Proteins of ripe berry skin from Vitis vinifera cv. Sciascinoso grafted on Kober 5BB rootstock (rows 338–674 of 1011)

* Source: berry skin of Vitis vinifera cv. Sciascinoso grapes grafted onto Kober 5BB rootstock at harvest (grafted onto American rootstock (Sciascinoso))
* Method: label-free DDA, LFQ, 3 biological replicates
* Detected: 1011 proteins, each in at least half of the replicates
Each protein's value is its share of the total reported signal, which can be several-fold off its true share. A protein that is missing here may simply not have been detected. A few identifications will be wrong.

rank	gene	protein	amount (%)
338	VITISV_008875	Coatomer subunit delta	0.055
339	VIT_04s0008g03010	aspartate--tRNA ligase	0.054
340	PIP1	Putative aquaporin	0.054
341	PFP-BETA	Pyrophosphate--fructose 6-phosphate 1-phosphotransferase subunit beta	0.054
342	VIT_17s0000g07640	Uncharacterized protein	0.054
343	VIT_18s0001g10780	Succinate dehydrogenase subunit 5, mitochondrial	0.054
344	CYN	Cyanate hydratase	0.053
345	VIT_17s0000g05800	Aldehyde dehydrogenase domain-containing protein	0.053
346	VIT_00s2851g00010	STI1 domain-containing protein	0.053
347	VIT_02s0012g02810	Cytochrome P450 CYP76Y2	0.053
348	VIT_03s0038g01440	Nucleoside phosphorylase domain-containing protein	0.052
349	VIT_03s0038g04040	N-acyl-aliphatic-L-amino acid amidohydrolase	0.052
350	VIT_00s0199g00170	cysteine desulfurase	0.052
351	VITISV_038234	Uncharacterized protein	0.052
352	VIT_18s0001g00480	CCT-beta	0.052
353	VIT_13s0067g00550	Clathrin light chain	0.052
354	VIT_19s0085g00880	Succinate-semialdehyde dehydrogenase	0.051
355	VIT_17s0000g02860	Tr-type G domain-containing protein	0.051
356	VIT_03s0038g04350	26S proteasome regulatory subunit S10B-like B	0.051
357	VITISV_041523	Triosephosphate isomerase, cytosolic	0.051
358	VITISV_040172	DUF7705 domain-containing protein	0.051
359	VITISV_038955	dihydropyrimidine dehydrogenase (NADP(+))	0.05
360	VIT_18s0072g00160	Peroxidase	0.05
361	VIT_06s0004g00240	RuBisCO large subunit-binding protein subunit beta, chloroplastic	0.049
362	VIT_03s0063g02100	Dolichyl-diphosphooligosaccharide--protein glycosyltransferase 48 kDa subunit	0.049
363	VIT_02s0025g00340	monodehydroascorbate reductase (NADH)	0.049
364	VIT_08s0007g01430	Universal stress protein PHOS32	0.049
365	ANAT	Anthocyanin acyltransferase	0.049
366	ifrl6	Isoflavone reductase-like protein 6	0.048
367	VIT_14s0219g00150	Succinate dehydrogenase [ubiquinone] iron-sulfur subunit, mitochondrial	0.048
368	VIT_01s0011g03410	Ubiquitin receptor RAD23	0.048
369	VIT_05s0020g04900	Ureidoglycolate hydrolase	0.048
370	VIT_18s0001g12760	Proteasome subunit alpha type	0.047
371	VITISV_038357	Glycine cleavage system H protein	0.047
372	VIT_08s0007g04400	RNA helicase	0.046
373	VITISV_011364	40S ribosomal protein S7	0.046
374	VIT_18s0122g01320	Catalase	0.046
375	VIT_18s0001g12370	Glucose-6-phosphate isomerase	0.046
376	VIT_06s0004g08220	26S proteasome regulatory subunit 6B homolog	0.045
377	VIT_00s0227g00110	Glyoxylate/succinic semialdehyde reductase 1	0.045
378	VIT_02s0025g02780	60S acidic ribosomal protein P1	0.045
379	VIT_04s0008g02320	Coatomer subunit beta	0.045
380	VIT_11s0016g02680	asparagine--tRNA ligase	0.044
381	VIT_01s0026g02620	Expansin	0.044
382	VIT_15s0046g03180	Remorin	0.044
383	VIT_03s0038g02510	glycerate dehydrogenase	0.044
384	VIT_03s0088g00710	SCP domain-containing protein	0.044
385	VITISV_008479	DJ-1/PfpI domain-containing protein	0.044
386	VIT_06s0004g07060	E1 ubiquitin-activating enzyme	0.044
387	VIT_13s0019g05370	Histone H2B	0.044
388	VITISV_001109	glutathione transferase	0.044
389	VITISV_000603	40S ribosomal protein S7	0.044
390	VIT_13s0067g03800	Cytochrome c oxidase subunit 6b-1	0.044
391	VIT_01s0011g01900	GST C-terminal domain-containing protein	0.043
392	VIT_09s0002g01620	Uncharacterized protein	0.043
393	VIT_04s0008g07320	protein-serine/threonine phosphatase	0.043
394	VIT_00s0670g00010	T-complex protein 1 subunit eta	0.043
395	VIT_06s0004g06860	Clathrin heavy chain	0.043
396	VIT_07s0005g04750	Succinate dehydrogenase subunit 6, mitochondrial	0.043
397	VIT_07s0141g00710	40S ribosomal protein S15	0.043
398	VIT_01s0011g00690	UDP-glucose 6-dehydrogenase	0.043
399	VIT_09s0002g06000	Cytochrome c oxidase subunit 5b-2, mitochondrial	0.042
400	VITISV_033286	WIT1/2 N-terminal helical bundle domain-containing protein	0.042
401	VIT_11s0052g00290	60S ribosomal protein L7-4	0.042
402	VIT_07s0104g00600	Elongation factor Tu	0.042
403	VIT_08s0007g01980	MPN domain-containing protein	0.042
404	VIT_06s0004g01910	Uncharacterized protein	0.042
405	VIT_17s0000g03870	Phosphatase PP2A regulatory subunit A/Splicing factor 3B subunit 1-like HEAT repeat domain-containing protein	0.042
406	VIT_17s0000g00580	EF-hand domain-containing protein	0.041
407	VIT_05s0051g00870	Glutathione reductase	0.041
408	VITISV_020300	UDP-glucose 6-dehydrogenase	0.041
409	VIT_17s0000g03040	T-complex protein 1 subunit delta	0.041
410	VIT_14s0068g01260	Mitochondrial phosphate carrier protein 3, mitochondrial	0.041
411	VIT_05s0094g00870	Large ribosomal subunit protein uL18 C-terminal eukaryotes domain-containing protein	0.041
412	VIT_03s0180g00010	Cysteine protease	0.041
413	VIT_16s0039g01680	phosphoenolpyruvate carboxykinase (ATP)	0.041
414	VIT_19s0014g02840	3-deoxy-manno-octulosonate cytidylyltransferase	0.04
415	VIT_15s0046g02300	Cysteine synthase	0.04
416	VIT_03s0038g02320	L-ascorbate peroxidase	0.04
417	VIT_14s0068g01280	V-type proton ATPase subunit C	0.04
418	VIT_00s0125g00280	Photosystem I reaction center subunit III	0.04
419	VIT_13s0067g03810	Cytochrome c oxidase subunit 6b-1	0.04
420	VIT_04s0008g05000	Cytochrome b-c1 complex subunit 7	0.04
421	VIT_13s0067g00710	Nascent polypeptide-associated complex subunit alpha-like protein	0.04
422	VIT_07s0005g06290	Cytochrome b5 heme-binding domain-containing protein	0.04
423	VIT_12s0059g01060	Fatty acid hydroperoxide lyase 1	0.04
424	HrBP1-1	Harpin binding protein 1	0.039
425	VIT_00s0283g00020	Ribonuclease	0.039
426	VIT_07s0104g00410	Dienelactone hydrolase domain-containing protein	0.039
427	VvF3h3	Flavonoid 3-hydroxylase	0.039
428	VIT_03s0088g00810	SCP domain-containing protein	0.038
429	VIT_19s0015g01090	Uncharacterized protein	0.038
430	VIT_17s0000g00290	Alpha-mannosidase	0.038
431	VIT_02s0025g04580	3-hydroxy-3-methylglutaryl coenzyme A synthase	0.038
432	VIT_11s0037g00510	Heat shock 70 kDa protein	0.038
433	VIT_02s0025g01410	Long-chain-fatty-acid--CoA ligase	0.038
434	VIT_15s0024g00070	Methylenetetrahydrofolate reductase	0.038
435	VIT_16s0050g01160	Plectin/eS10 N-terminal domain-containing protein	0.038
436	VIT_18s0001g09460	Snakin-1	0.038
437	VIT_14s0060g01290	Calreticulin	0.038
438	VIT_15s0046g02040	CAAX prenyl protease	0.038
439	VIT_06s0061g00460	Lactoylglutathione lyase	0.038
440	VIT_00s0260g00060	Peptidylprolyl isomerase	0.037
441	VIT_07s0005g00880	fumarate hydratase	0.037
442	VIT_16s0100g01280	Cytochrome b5 heme-binding domain-containing protein	0.037
443	VIT_15s0021g02230	T-complex protein 1 subunit alpha	0.037
444	VIT_08s0058g00820	Uncharacterized protein	0.037
445	VIT_15s0048g00670	Small ribosomal subunit protein uS15 N-terminal domain-containing protein	0.036
446	petA	Cytochrome f	0.036
447	VITISV_021989	Malate dehydrogenase [NADP], chloroplastic	0.036
448	VIT_02s0025g03270	Uncharacterized protein	0.036
449	VIT_11s0037g00080	40S ribosomal protein S12	0.036
450	VIT_11s0037g00070	NADP-dependent glyceraldehyde-3-phosphate dehydrogenase	0.036
451	VIT_13s0156g00120	EF-hand domain-containing protein	0.036
452	VIT_15s0046g03520	Phosphomannomutase	0.036
453	VIT_10s0003g05020	Obg-like ATPase 1	0.036
454	VIT_00s0317g00050	GST N-terminal domain-containing protein	0.035
455	VIT_08s0058g00870	Protein LURP-one-related 15	0.035
456	VIT_13s0067g00900	Phosphoinositide phospholipase C	0.035
457	VIT_09s0002g01760	RNA helicase	0.035
458	VIT_02s0012g00710	Ras-related protein RABH1b	0.035
459	VIT_11s0016g04290	3-hydroxyisobutyryl-CoA hydrolase	0.034
460	VIT_18s0001g10820	26S proteasome non-ATPase regulatory subunit 14-like	0.034
461	VIT_19s0014g01640	Malate dehydrogenase	0.034
462	VIT_02s0025g01050	UBC core domain-containing protein	0.034
463	VIT_10s0003g05320	Tubulin beta chain	0.034
464	VIT_00s0252g00070	Eukaryotic translation initiation factor 3 subunit E	0.034
465	VIT_11s0052g01030	Mitochondrial outer membrane protein porin 6	0.033
466	VIT_02s0025g00640	Reticulon-like protein	0.033
467	VIT_17s0053g00120	Succinate--CoA ligase	0.033
468	ARP1	Auxin-repressed protein	0.033
469	VIT_16s0100g00300	Enoyl reductase (ER) domain-containing protein	0.033
470	VIT_06s0080g00980	Secoisolariciresinol dehydrogenase	0.033
471	VIT_08s0007g03970	Type II peroxiredoxin E	0.033
472	VIT_14s0128g00100	FAM86 N-terminal domain-containing protein	0.033
473	VIT_03s0097g00590	Mitochondrial import receptor subunit TOM40-1	0.033
474	VIT_13s0064g01260	DRT100-like protein	0.033
475	VIT_02s0025g04310	Thaumatin-like protein	0.033
476	VIT_17s0000g09870	MI domain-containing protein	0.033
477	VIT_02s0012g02660	PCI domain-containing protein	0.033
478	VIT_15s0046g03580	Short-chain dehydrogenase/reductase	0.033
479	VIT_13s0019g04190	Chorismate synthase	0.033
480	VIT_18s0001g14310	Naringenin,2-oxoglutarate 3-dioxygenase	0.033
481	VITISV_034708	Peroxidase	0.033
482	VITISV_040054	Carboxypeptidase	0.033
483	VIT_01s0011g06460	NADP-dependent oxidoreductase domain-containing protein	0.032
484	VIT_14s0030g01620	40S ribosomal protein S24	0.032
485	VIT_00s0317g00130	60S ribosomal protein L35	0.032
486	VIT_05s0020g02540	Dienelactone hydrolase domain-containing protein	0.031
487	VIT_02s0154g00080	Monocopper oxidase-like protein SKU5	0.031
488	VIT_05s0020g02850	Type II peroxiredoxin F	0.031
489	EIF6	Eukaryotic translation initiation factor 6	0.031
490	VITISV_043507	STI1 domain-containing protein	0.031
491	VIT_05s0124g00020	Isocitrate lyase	0.031
492	VIT_12s0035g00280	Transmembrane 9 superfamily member	0.031
493	VIT_12s0059g01560	protein disulfide-isomerase	0.031
494	VIT_07s0104g01080	MPN domain-containing protein	0.031
495	VIT_01s0011g06630	Eukaryotic translation initiation factor 3 subunit I	0.031
496	VIT_08s0007g06390	enoyl-[acyl-carrier-protein] reductase (NADH)	0.031
497	VIT_03s0038g00800	NADP-dependent oxidoreductase domain-containing protein	0.03
498	VIT_01s0026g02410	60S ribosomal protein L34	0.03
499	VIT_00s0225g00020	Large ribosomal subunit protein uL15/eL18 domain-containing protein	0.03
500	VIT_13s0073g00560	DnaJ protein-like	0.03
501	VIT_09s0002g05800	AAA+ ATPase domain-containing protein	0.03
502	VIT_04s0008g07400	NAD(P)-binding domain-containing protein	0.03
503	VIT_04s0008g00490	Profilin	0.03
504	VIT_08s0007g07530	NADPH-dependent aldehyde reductase-like protein, chloroplastic	0.03
505	VIT_19s0085g00260	Sulfurtransferase	0.03
506	VIT_03s0063g00830	Alpha/beta hydrolase fold-3 domain-containing protein	0.03
507	VIT_14s0068g01030	Cytochrome b-c1 complex subunit Rieske, mitochondrial	0.029
508	VIT_07s0005g01530	ATP-dependent Clp protease proteolytic subunit	0.029
509	VIT_04s0023g03620	26S proteasome non-ATPase regulatory subunit 4 homolog	0.029
510	VIT_01s0026g01640	Band 7 domain-containing protein	0.029
511	VIT_17s0000g10250	26S proteasome regulatory subunit RPN7	0.029
512	VIT_11s0052g00670	HP domain-containing protein	0.029
513	VIT_14s0171g00490	Glucose-6-phosphate 1-dehydrogenase	0.029
514	VIT_08s0007g05370	Strictosidine synthase conserved region domain-containing protein	0.029
515	VIT_19s0015g01400	DNA damage-inducible protein 1	0.029
516	VIT_15s0048g00420	arginase	0.029
517	VIT_03s0038g04270	STI1/HOP DP domain-containing protein	0.029
518	VITISV_021574	Elongation factor 1-gamma 2-like	0.029
519	VIT_17s0000g07650	aminobutyraldehyde dehydrogenase	0.028
520	VITISV_016141	Delta(24)-sterol reductase	0.028
521	VIT_17s0000g01240	Gamma carbonic anhydrase-like 2, mitochondrial	0.028
522	VIT_18s0001g09400	Cytochrome B5 isoform D	0.028
523	VIT_08s0105g00300	Phosphoinositide phospholipase C	0.028
524	VITISV_004513	Coatomer subunit beta	0.028
525	VIT_03s0017g01350	40S ribosomal protein S6	0.028
526	VIT_14s0083g00110	allene-oxide cyclase	0.028
527	VIT_03s0132g00200	methylmalonate-semialdehyde dehydrogenase (CoA acylating)	0.028
528	VIT_16s0050g01490	Uncharacterized protein	0.028
529	VIT_09s0002g00170	AAA+ ATPase domain-containing protein	0.028
530	VIT_19s0014g00550	TOM1-like protein 1	0.028
531	VIT_07s0031g01230	Ribosomal protein eL8/eL30/eS12/Gadd45 domain-containing protein	0.028
532	VIT_07s0005g00070	Uncharacterized protein	0.028
533	VIT_17s0000g01690	argininosuccinate synthase	0.028
534	VITISV_038729	Cell division cycle protein 48-like	0.028
535	VITISV_003948	NAD-dependent epimerase/dehydratase domain-containing protein	0.028
536	VIT_04s0008g03770	Aspartate aminotransferase	0.027
537	VITISV_040452	SKP1-like protein	0.027
538	VIT_07s0005g01330	small monomeric GTPase	0.027
539	VIT_00s0153g00050	glutathione transferase	0.027
540	VIT_14s0066g00250	GDSL esterase/lipase	0.027
541	VIT_12s0134g00430	UspA domain-containing protein	0.027
542	VIT_19s0027g00780	NADH dehydrogenase [ubiquinone] flavoprotein 1, mitochondrial	0.027
543	VIT_00s2607g00010	Phosphoserine aminotransferase	0.027
544	VIT_11s0016g03690	Uncharacterized protein	0.027
545	VIT_07s0005g04440	NAD-dependent epimerase/dehydratase domain-containing protein	0.027
546	VIT_10s0071g01060	Pyruvate kinase	0.027
547	VIT_18s0122g00890	Dolichyl-diphosphooligosaccharide--protein glycosyltransferase subunit 1	0.026
548	VIT_02s0012g01250	Mitochondrial carnitine/acylcarnitine carrier-like protein	0.026
549	VIT_07s0031g01330	alanine--glyoxylate transaminase	0.026
550	VIT_03s0038g03120	Isopropylmalate dehydrogenase-like domain-containing protein	0.026
551	VIT_08s0040g03200	Large ribosomal subunit protein uL4 C-terminal domain-containing protein	0.026
552	VIT_02s0025g04250	Thaumatin-like protein	0.026
553	VIT_11s0016g01070	Thiol protease aleurain-like	0.026
554	VIT_06s0004g05180	Ribulose bisphosphate carboxylase/oxygenase activase, chloroplastic	0.026
555	VIT_16s0039g00990	glutathione transferase	0.026
556	VIT_02s0025g02010	PCI domain-containing protein	0.026
557	VIT_12s0142g00610	Citrate synthase	0.026
558	VIT_06s0061g00550	Xyloglucan endotransglucosylase/hydrolase	0.026
559	VIT_05s0049g01120	Glutathione S-transferase	0.026
560	VIT_04s0023g00600	Isopentenyl diphosphate isomerase II(IPI2)	0.026
561	VIT_03s0038g03430	Expansin-like A2	0.026
562	VIT_11s0016g02200	Beta-galactosidase	0.026
563	VIT_13s0074g00150	Dihydrolipoamide acetyltransferase component of pyruvate dehydrogenase complex	0.026
564	VIT_13s0064g01450	Thioredoxin-like protein Clot	0.026
565	VIT_08s0056g00620	V-type proton ATPase subunit E	0.026
566	VIT_18s0117g00130	Inhibitor I9 domain-containing protein	0.026
567	VITISV_012280	Chaperone protein ClpB1	0.026
568	VIT_11s0016g00560	Peroxiredoxin Q	0.026
569	VITISV_019335	Kynurenine formamidase	0.026
570	VIT_10s0003g01240	14-3-3 domain-containing protein	0.026
571	VITISV_027063	NADH:ubiquinone reductase (non-electrogenic)	0.026
572	VIT_08s0007g01030	NADP-dependent oxidoreductase domain-containing protein	0.026
573	VIT_01s0011g00540	Band 7 domain-containing protein	0.025
574	VIT_07s0005g00290	UspA domain-containing protein	0.025
575	VIT_10s0003g03870	Ornithine aminotransferase	0.025
576	VIT_13s0074g00310	protein-synthesizing GTPase	0.025
577	VIT_05s0020g02340	Peptide-methionine (R)-S-oxide reductase	0.025
578	VIT_05s0020g00490	ADP-ribosylation factor	0.025
579	VIT_17s0000g04660	Agmatine deiminase	0.025
580	VITISV_011590	Vesicle-fusing ATPase	0.025
581	VIT_00s0620g00020	Hyaluronan/mRNA-binding protein domain-containing protein	0.025
582	VIT_16s0039g02180	NADH dehydrogenase [ubiquinone] 1 alpha subcomplex subunit 12	0.025
583	VIT_11s0118g00590	Transmembrane protein	0.024
584	VIT_04s0023g03170	GDP-mannose 4,6-dehydratase	0.024
585	VIT_07s0031g01970	PCI domain-containing protein	0.024
586	VIT_04s0008g01410	RanBD1 domain-containing protein	0.024
587	VIT_00s0211g00120	Serine hydroxymethyltransferase	0.024
588	cpn21	Chloroplast chaperonin 21	0.024
589	VIT_10s0116g01740	F-ATPase gamma subunit	0.024
590	VIT_07s0005g05160	AAA+ ATPase domain-containing protein	0.024
591	VIT_08s0040g01190	3-oxoacyl-[acyl-carrier-protein] reductase FabG	0.024
592	VIT_07s0031g01190	MICOS complex subunit MIC60	0.024
593	VIT_18s0001g05810	Mitochondrial cytochrome c	0.024
594	VIT_01s0137g00420	Proteasome subunit beta	0.024
595	VIT_13s0019g03350	Sedoheptulose-1,7-bisphosphatase, chloroplastic	0.024
596	VIT_14s0108g00080	V-type proton ATPase subunit	0.024
597	VITISV_014207	Subtilisin-like protease SBT1.4	0.024
598	VIT_08s0007g01670	60S ribosomal protein L35a-1	0.024
599	VIT_03s0017g01690	Uncharacterized protein	0.023
600	VIT_09s0002g02500	Ubiquitin carboxyl-terminal hydrolase	0.023
601	G4XGW7	Isopentenyl diphosphate isomerase II(IPI2)	0.023
602	VIT_08s0007g02350	NDR1/HIN1-like protein 1	0.023
603	VIT_08s0007g07220	Small ribosomal subunit protein uS7 domain-containing protein	0.023
604	VIT_15s0045g01310	UMP-CMP kinase	0.023
605	VIT_02s0033g01330	ACB domain-containing protein	0.023
606	PURA	Adenylosuccinate synthetase, chloroplastic	0.023
607	VIT_06s0004g07970	Expansin	0.023
608	VITISV_010724	Clp R domain-containing protein	0.023
609	VIT_10s0116g01660	Lactoylglutathione lyase	0.023
610	VIT_08s0007g03340	Ribosomal protein	0.023
611	VIT_16s0050g00080	Remorin	0.023
612	VIT_03s0038g00720	NADH dehydrogenase [ubiquinone] 1 beta subcomplex subunit 9	0.023
613	VIT_14s0171g00430	Prohibitin	0.023
614	VIT_00s0211g00060	oligopeptidase A	0.023
615	VIT_17s0000g08170	T-complex protein 1 subunit gamma	0.023
616	VIT_16s0050g00610	60S ribosomal protein L36	0.023
617	VIT_16s0039g01860	RRM domain-containing protein	0.022
618	VIT_07s0005g00250	Co-chaperone protein p23	0.022
619	VIT_19s0015g00700	GOLD domain-containing protein	0.022
620	VITISV_037281	Haloacid dehalogenase-like hydrolase domain-containing protein Sgpp	0.022
621	VIT_06s0004g02890	Protein disulfide-isomerase	0.022
622	VIT_07s0005g02410	Peptidyl-prolyl cis-trans isomerase	0.022
623	KyLDOX1	Leucoanthocyanidin dioxygenase	0.022
624	VIT_04s0008g07070	Eukaryotic translation initiation factor 3 subunit B	0.022
625	cob2	Cytochrome b	0.022
626	VIT_01s0011g05610	Peroxygenase 4	0.022
627	VIT_13s0019g02350	Mitochondrial glycoprotein	0.022
628	VIT_11s0016g00020	Eukaryotic translation initiation factor 5A	0.022
629	VIT_06s0009g02550	Protein groES	0.022
630	VITISV_000576	Isovaleryl-CoA dehydrogenase, mitochondrial	0.021
631	VIT_18s0001g14360	Tubulin beta chain	0.021
632	VIT_12s0028g01600	AAA+ ATPase domain-containing protein	0.021
633	VIT_14s0030g02180	NAD-dependent epimerase/dehydratase domain-containing protein	0.021
634	VITISV_028913	Osmotin-like protein	0.021
635	VIT_06s0004g04930	Oxysterol-binding protein-related protein 3C	0.021
636	VIT_03s0063g02030	4-hydroxy-3-methylbut-2-enyl diphosphate reductase	0.021
637	VIT_13s0019g03470	Eukaryotic translation initiation factor 3 subunit F	0.021
638	VIT_07s0005g04970	NADH dehydrogenase [ubiquinone] 1 alpha subcomplex subunit 13	0.021
639	VIT_08s0040g03100	glutathione transferase	0.021
640	VIT_05s0029g00440	RRM domain-containing protein	0.02
641	VIT_12s0035g01140	Uncharacterized protein	0.02
642	VIT_06s0004g00360	Large ribosomal subunit protein uL4 C-terminal domain-containing protein	0.02
643	VITISV_043977	Cytochrome b561 and DOMON domain-containing protein	0.02
644	VIT_05s0077g00410	Stress-response A/B barrel domain-containing protein	0.02
645	VIT_04s0008g01530	SHSP domain-containing protein	0.02
646	VIT_12s0028g01820	Aspartate aminotransferase	0.02
647	RPL10	Large ribosomal subunit protein uL16	0.02
648	VITISV_018854	Prohibitin	0.02
649	VIT_04s0008g02460	Plasma membrane ATPase	0.02
650	VITISV_003070	Uridine 5'-monophosphate synthase	0.02
651	VIT_04s0044g01000	pectinesterase	0.02
652	VIT_06s0061g01120	UDP-glucuronate decarboxylase	0.02
653	VITISV_026788	Xylulose kinase	0.02
654	VITISV_024712	Protein EXORDIUM-like 2	0.02
655	VIT_13s0067g01290	Clathrin heavy chain	0.02
656	VIT_16s0039g02230	Glycosyltransferase	0.02
657	VIT_13s0064g00160	Protein RETICULATA-related 4, chloroplastic	0.019
658	VIT_02s0025g04050	UBX domain-containing protein	0.019
659	VIT_03s0038g00750	Ubiquitin fusion degradation protein 1-like	0.019
660	VIT_08s0040g02470	inorganic diphosphatase	0.019
661	VIT_00s0203g00200	UspA domain-containing protein	0.019
662	VIT_14s0060g01930	Large ribosomal subunit protein uL15/eL18 domain-containing protein	0.019
663	VIT_10s0003g02650	60S ribosomal protein L32-1	0.019
664	VIT_00s0371g00050	Mannitol dehydrogenase 1	0.019
665	VIT_07s0104g01800	glutathione transferase	0.019
666	VITISV_005691	Prohibitin	0.019
667	VIT_11s0052g00660	Glucose-6-phosphate 1-epimerase	0.019
668	VIT_08s0058g00390	40S ribosomal protein S4	0.019
669	VIT_10s0003g03180	Phospho-N-acetylmuramoyl-pentapeptide-transferase-like	0.019
670	VIT_05s0077g01540	Bet v I/Major latex protein domain-containing protein	0.019
671	VIT_17s0000g08840	Trans-2-enoyl-CoA reductase, mitochondrial	0.019
672	PAL	Phenylalanine ammonia-lyase	0.019
673	VIT_03s0017g01060	Peptidylprolyl isomerase	0.019
674	VIT_04s0008g00830	NADH:ubiquinone oxidoreductase-like 20kDa subunit domain-containing protein	0.019